**Sus scrofa EMB – Embigin**

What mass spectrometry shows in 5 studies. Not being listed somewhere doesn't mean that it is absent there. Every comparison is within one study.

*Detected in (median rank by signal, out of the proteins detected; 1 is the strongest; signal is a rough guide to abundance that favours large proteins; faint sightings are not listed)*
- pancreatic ductal organoids  rank 2800 of 8300 (1 study)
- liver  rank 3000 of 5600 (1 study)
- anterior pituitary cells  rank 3400 of 6400 (1 study)

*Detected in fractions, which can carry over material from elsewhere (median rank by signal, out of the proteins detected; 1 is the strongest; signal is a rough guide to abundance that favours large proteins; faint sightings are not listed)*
- seminal plasma, extracellular vesicles  rank 330 of 1700 (2 studies, 300 to 360)